**BicD – Protein bicaudal D, Drosophila melanogaster [P16568]**

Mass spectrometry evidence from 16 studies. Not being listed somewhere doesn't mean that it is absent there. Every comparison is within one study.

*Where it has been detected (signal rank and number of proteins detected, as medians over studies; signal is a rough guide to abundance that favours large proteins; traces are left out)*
preblastoderm embryo extract [rank 760 of 2500 (1 study)]
S2R+ cells [rank 1000 of 4200 (1 study)]
testis [rank 1300 of 5700 (1 study)]
embryo [rank 720 of 1600 (1 study)]
midgut [rank 1400 of 2400 (1 study)]
larva [rank 2000 of 5100 (2 studies, 1800 to 2300)]
whole body [rank 2300 of 4900 (2 studies, 1300 to 3400)]
prepupa [rank 2800 of 6900 (1 study)]
head [rank 2300 of 4600 (4 studies, 530 to 2700)]

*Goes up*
salm knockdown vs wild type — indirect flight muscles of adult Drosophila melanogaster — 1.5x (n=2)

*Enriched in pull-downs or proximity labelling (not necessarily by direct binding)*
active TurboID-Rab2 Q65L vs inactive TurboID-Rab2 S20N — streptavidin pull-downs of biotinylated proteins from flies with pan-neuronal expression of TurboID-Rab2 — 9.6x (n=4)
UV crosslinked vs non-crosslinked — oligo-dT polyA+ RNA pull-downs from Drosophila S2 cells — 14x (n=3)
anti-dCoREST pull-down vs IgG control — anti-dCoREST pull-downs from nuclear extracts of Drosophila melanogaster S2 cells — 6.8x (n=4)

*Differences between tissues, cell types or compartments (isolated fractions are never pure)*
jump muscle vs flight muscle — Drosophila melanogaster — 1.3x higher (n=2)